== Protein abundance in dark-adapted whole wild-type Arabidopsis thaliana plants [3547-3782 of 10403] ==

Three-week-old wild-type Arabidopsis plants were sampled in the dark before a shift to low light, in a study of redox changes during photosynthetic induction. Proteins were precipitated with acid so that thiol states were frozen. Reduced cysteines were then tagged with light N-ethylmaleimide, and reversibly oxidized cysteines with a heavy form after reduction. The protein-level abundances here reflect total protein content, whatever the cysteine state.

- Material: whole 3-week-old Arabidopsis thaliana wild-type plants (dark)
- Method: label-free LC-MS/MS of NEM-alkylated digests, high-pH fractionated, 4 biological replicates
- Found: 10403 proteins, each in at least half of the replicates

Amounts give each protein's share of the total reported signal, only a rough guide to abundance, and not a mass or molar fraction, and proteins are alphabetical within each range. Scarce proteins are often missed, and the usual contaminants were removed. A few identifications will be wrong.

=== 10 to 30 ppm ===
ATP-citrate synthase beta chain protein 2 (ACLB-2); Phospholipid-transporting ATPase 1 (ALA1); Phospholipid-transporting ATPase (ALA2); Alpha-amylase 3, chloroplastic (AMY3); Aminopeptidase M1 (APM1); AT1G07840 protein (At1g07840); At1g08580 (At1g08580); At1g13730 (At1g13730); AT1G14820 protein (At1g14820); NADH dehydrogenase [ubiquinone] iron-sulfur protein 8-B, mitochondrial (At1g16700); At1g17330 (At1g17330); F-box/kelch-repeat protein At1g24800 (At1g24800); Di-glucose binding protein with Leucine-rich repeat domain-containing protein (At1g25570); At1g28510/F3M18_5 (At1g28510); Probable methyltransferase PMT20 (At1g31850); F14J22.5 protein (At1g49740); At1g50570 (At1g50570); Beta-carotene isomerase D27 (At1g64680).
Alcohol dehydrogenase-like 4 (At1g64710); BTB/POZ domain-containing protein At1g67900 (At1g67900); Adenine nucleotide alpha hydrolases-like superfamily protein (At1g68300); At1g75700 (At1g75510); Probable eukaryotic translation initiation factor 5-2 (At1g77840); SNARE-like superfamily protein (AT1G80500); Riboflavin synthase (At2g20690); Putative clathrin assembly protein At2g25430 (At2g25430); At2g25950 (At2g25950); ARM repeat superfamily protein (At2g26780); Expressed protein (At2g27280); At2g27290 (At2g27290); Dihydroorotate dehydrogenase (DUF3598) (At2g44760); Uclacyanin-2 (At2g44790); Proline-rich receptor-like kinase, putative (DUF1421) (At3g01560); Eukaryotic aspartyl protease family protein (At3g02740); AT3g04650/F7O18_13 (At3g04650); ER membrane protein complex subunit 2 (At3g04830).
SEC-C motif protein (AT3G04950); Uncharacterized protein At3g07460 (AT3G07460); KH domain-containing protein At3g08620 (At3g08620); Probable inactive receptor kinase At3g08680 (At3g08680); ARM repeat superfamily protein (At3g08947); Aldose 1-epimerase (AT3G17940); SWIB complex BAF60b domain-containing protein (At3g19080); LYR motif-containing protein At3g19508 (At3g19508); AT3g24190/MUJ8_17 (At3g24190); AT3g28220/T19D11_3 (At3g28220); Expp1 protein (At3g44150); Transmembrane protein (At3g48200); Quinoprotein amine dehydrogenase, beta chain-like RIC1-like guanyl-nucleotide exchange factor (At3g61480); NEFA-interacting nuclear protein (AT3G62140); AT4g02010/T10M13_2 (At4g02010); At4g02725 (At4g02725); O-fucosyltransferase family protein (AT4G08810.1); Putative MO25-like protein At4g17270 (At4g17270).
Ankyrin repeat family protein (At4g19150); Protein kinase superfamily protein (At4g24100); Selenium binding protein (At4g31360); At4g33625 (At4g33625); Costars family protein At4g33640 (At4g33640); RNA-binding (RRM/RBD/RNP motifs) family protein (At4g35785); Pentatricopeptide repeat-containing protein At4g35850, mitochondrial (At4g35850); CDK5RAP1-like protein (At4g36390); Pentatricopeptide repeat-containing protein At4g38150 (At4g38150); Tetratricopeptide repeat (TPR)-like superfamily protein (At5g01110); Putative 4-hydroxy-4-methyl-2-oxoglutarate aldolase 2 (At5g16450); Protein kinase superfamily protein (At5g16810/F5E19_150); Probable receptor-like protein kinase At5g18500 (At5g18500); Alpha/beta-Hydrolases superfamily protein (At5g19290); Protein phosphatase 1 regulatory inhibitor subunit PPP1R7 homolog (At5g19680); At5g20670 (At5g20670); 50S ribosomal protein L24 (At5g23535); Mevalonate kinase (At5g27450).
adenylate kinase (At5g35170); Cysteine--tRNA ligase 2, cytoplasmic (At5g38830); 37S ribosomal protein S27 (At5g44710); Uncharacterized protein At5g49945 (At5g49945); AT5g58110/k21l19_90 (At5g58110); Probable NAD(P)H dehydrogenase (quinone) FQR1-like 3 (At5g58800); 1-aminocyclopropane-1-carboxylate oxidase homolog 12 (At5g59540); Branched-chain amino acid aminotransferase 5 / branched-chain amino acid transaminase 5 (BCAT5) (ATBCAT-5); DnaJ / Sec63 Brl domains-containing protein (ATERDJ2A); Translocation protein SEC62 (ATSEC62); Serine/threonine protein phosphatase 2A 59 kDa regulatory subunit B' eta isoform (B'ETA); Blue copper protein (BCB); Transcription factor BIM2 (BIM2); Adenine nucleotide transporter BT1, chloroplastic/mitochondrial (BT1); Cell wall / vacuolar inhibitor of fructosidase 2 (C/VIF2); Cathepsin B-like protease 2 (CATHB2); Carotenoid 9,10(9',10')-cleavage dioxygenase 1 (CCD1); T-complex protein 1 subunit epsilon (CCT5).
T-complex protein 1 subunit theta (CCT8); Cystathionine gamma-synthase 1, chloroplastic (CGS1); Alkaline/neutral invertase CINV1 (CINV1); CLP protease regulatory subunit CLPX1, mitochondrial (CLPX1); Probable methyltransferase At1g29790 (CLSC5); 5-formyltetrahydrofolate cyclo-ligase-like protein COG0212 (COG0212); Cytochrome c oxidase subunit 2 (COX2); Protein CHAPERONE-LIKE PROTEIN OF POR1, chloroplastic (CPP1); At2g33600 (CRL2); COP9 signalosome complex subunit 3 (CSN3); Probable carboxylesterase 12 (CXE12); Probable carboxylesterase 18 (CXE18); Probable carboxylesterase 8 (CXE8); At4g12320 (CYP706A6); Cytochrome P450 83A1 (CYP83A1); Cytochrome P450 98A3 (CYP98A3); Strigolactone esterase D14 (D14); D-amino-acid transaminase, chloroplastic (DAAT).
Protease Do-like 7 (DEGP7); Diacylglycerol O-acyltransferase 3 (DGAT3); Diacylglycerol kinase (DGK1); Poly(U)-specific endoribonuclease-B protein (DL4585C); Alpha/beta-Hydrolases superfamily protein (DL4770C); Dynamin-2A (DRP2A); Probable envelope ADP,ATP carrier protein, chloroplastic (EAAC); Evolutionarily conserved C-terminal region 4 (ECT4); AT5G64360 protein (EIP9); DNA binding protein (F28J15.5); Glycosyl hydrolase superfamily protein (F2N1.39-01); Berberine bridge enzyme-like 22 (FAD-OXR); Protein FATTY ACID EXPORT 1, chloroplastic (FAX1); Beta-fructofuranosidase 5 (FRUCT5); Granule-bound starch synthase 1, chloroplastic/amyloplastic (GBSS1); Guanylate kinase 3, chloroplastic (GK3); Transcription factor GTE10 (GTE10); Protein HIGH CHLOROPHYLL FLUORESCENCE PHENOTYPE 173, chloroplastic (HCF173).
DNAse I-like superfamily protein (HESP); Heavy metal-associated isoprenylated plant protein 25 (HIPP25); ATP phosphoribosyltransferase 2, chloroplastic (HISN1B); High mobility group B protein 5 (HMGB5); BZip transcription factor AtbZip64 (HY5-homolog); Protein INVOLVED IN DE NOVO 2 (IDN2); Kinesin-like protein KIN-14A (KIN14A); Protein KINESIN LIGHT CHAIN-RELATED 2 (KLCR2); Lecithin-cholesterol acyltransferase-like 1 (LCAT1); L-type lectin-domain containing receptor kinase I.8 (LECRK18); Protein LIKE EARLY STARVATION, chloroplastic (LESV); Linoleate 9S-lipoxygenase 5 (LOX5); Protein disulfide-isomerase LQY1, chloroplastic (LQY1); Sm-like protein LSM36B (LSM6B); AT5g47860/MCA23_20 (MCA23.20); Protein MULTIPLE CHLOROPLAST DIVISION SITE 1 (MCD1); Multiple C2 domain and transmembrane region protein 6 (MCTP6); Thioredoxin family protein (MED24.18).
At5g41050 (MEE6.12); Membrin-11 (MEMB11); Putative methylesterase 14, chloroplastic (MES14); 39S ribosomal protein (MIJ24.9); MLP-like protein 28 (MLP28); 26S proteasome regulatory particle chain RPT6-like protein (MNC6.8); Maltase-glucoamylase, intestinal protein (MPA22.2); Mechanosensitive ion channel protein 1, mitochondrial (MSL1); ATP-dependent Clp protease ATP-binding subunit (MTG10.17); Protein NAR1 (NAR1); NAD(P)H-quinone oxidoreductase subunit T, chloroplastic (ndhT); NIMA-related kinase 7 (NEK7); Phosphoethanolamine N-methyltransferase 2 (NMT2); Putative nucleolar protein 5-3 (NOP5-3); Transcription regulator (NOT1); Novel plant SNARE 11 (NPSN11); Novel plant SNARE 12 (NPSN12); Vesicle-fusing ATPase (NSF).
GCN5-related N-acetyltransferase 2, chloroplastic (NSI); Nudix hydrolase 3 (NUDT3); GATA zinc finger protein (NUFIP); Protein OBERON 4 (OBE4); OBP3-responsive protein 4 (ORG4) (ORG4); OVARIAN TUMOR DOMAIN-containing deubiquitinating enzyme 1 (OTU1); OVARIAN TUMOR DOMAIN-containing deubiquitinating enzyme 2 (OTU2); Mitochondrial inner membrane protein OXA1-like (OXA1L); Probable prolyl 4-hydroxylase 4 (P4H4); Protein PECTIC ARABINOGALACTAN SYNTHESIS-RELATED (PAGR); Purple acid phosphatase 10 (PAP10); Bifunctional purple acid phosphatase 26 (PAP26); Proteasome subunit beta type-2-B (PBD2); Peroxidase 21 (PER21); Peroxidase 51 (PER51); Plant intracellular Ras-group-related LRR protein 4 (PIRL4); Pyridoxal reductase, chloroplastic (PLR1); Pectinesterase (PME34).
Serine/threonine-protein phosphatase 2A 65 kDa regulatory subunit A gamma isoform (PP2AA3); Phosphoenolpyruvate/phosphate translocator 1, chloroplastic (PPT1); PRA1 family protein B2 (PRA1B2); U4/U6 small nuclear ribonucleoprotein Prp31 homolog (PRP31); Proline-rich protein 4 (PRP4); Pentatricopeptide repeat-containing protein At1g74850, chloroplastic (PTAC2); Vesicle-associated protein 2-1 (PVA21); Ras-related protein RABA4a (RABA4A); Ras-related protein RABF1 (RABF1); Putative respiratory burst oxidase homolog protein H (RBOHH); DEAD-box ATP-dependent RNA helicase 22 (RH22); DEAD-box ATP-dependent RNA helicase 37 (RH37); DEAD-box ATP-dependent RNA helicase 50 (RH50); Large ribosomal subunit protein eL30x (RPL30C); Large ribosomal subunit protein eL6y (RPL6B); Large ribosomal subunit protein eL6x (RPL6C); DNA-directed RNA polymerase subunit beta' (rpoC1); Small ribosomal subunit protein bS16m/bS16c (RPS16-2).
Small ribosomal subunit protein uS9m (RPS9M); Protein RRC1 (RRC1); Subtilisin-like protease SBT1.6 (SBT1.6); Serine carboxypeptidase-like 9 (SCPL9); Protein transport protein SEC24 B (SEC24B); Protein SGT1 homolog A (SGT1A); SKU5-similar 6 (SKS6); Structural maintenance of chromosomes protein 1 (SMC1); Small nuclear ribonucleoprotein SmD3a (SMD3A); Stromal processing peptidase, chloroplastic (SPP); SERINE-ARGININE PROTEIN 30 (SR30); Pre-mRNA splicing factor SR-like 1 (SRL1); 3-isopropylmalate dehydratase small subunit 3 (SSU3); Rhodanese-like domain-containing protein 10 (STR10); SUN domain-containing protein 1 (SUN1); Putative U3 small nucleolar ribonucleoprotein (T12P18.20); glucan endo-1,3-beta-D-glucosidase (T22E16.90); Transcription initiation factor TFIID subunit 12b (TAF12B).
Transcription factor TCP7 (TCP7); Tetratricopeptide repeat (TPR)-like superfamily protein (TCU2); Protein TRIGALACTOSYLDIACYLGLYCEROL 2, chloroplastic (TGD2); Mitochondrial import inner membrane translocase subunit TIM44-2 (TIM44-2); Receptor protein kinase TMK1 (TMK1); TOM1-like protein 5 (TOL5); tRNA (guanine(9)-N(1))-methyltransferase (TRM10); Thioredoxin H4 (TRX4); U1 small nuclear ribonucleoprotein A (U1A); Sequence-specific DNA binding transcription factor (VFP5); Vascular plant one zinc finger protein (VOZ1); Protein WVD2-like 2 (WDL2); Single-stranded DNA-binding protein WHY2, mitochondrial (WHY2); Probable protein phosphatase 2C 59 (WIN2); Cysteine protease XCP1 (XCP1); D-ribulose kinase (XK1); Probable xyloglucan 6-xylosyltransferase 5 (XXT5); Putative alpha-xylosidase 2 (XYL2).
ZCW7 (ZCW7); Zinc finger protein 1 (ZFN1).